# XB5740036 (Uncharacterized XB5740036), Xenopus tropicalis

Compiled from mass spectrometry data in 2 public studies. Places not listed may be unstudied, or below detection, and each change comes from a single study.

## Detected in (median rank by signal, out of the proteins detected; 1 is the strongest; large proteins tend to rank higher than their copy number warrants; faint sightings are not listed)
- back skin: no. 120 of 2100 (1 study)
- toe tip: no. 120 of 2300 (1 study)
- toe tip with claw: no. 230 of 2100 (1 study)

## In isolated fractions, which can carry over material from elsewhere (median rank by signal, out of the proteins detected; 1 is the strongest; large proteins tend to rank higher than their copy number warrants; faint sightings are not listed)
- skin, stratum corneum: no. 76 of 1200 (1 study)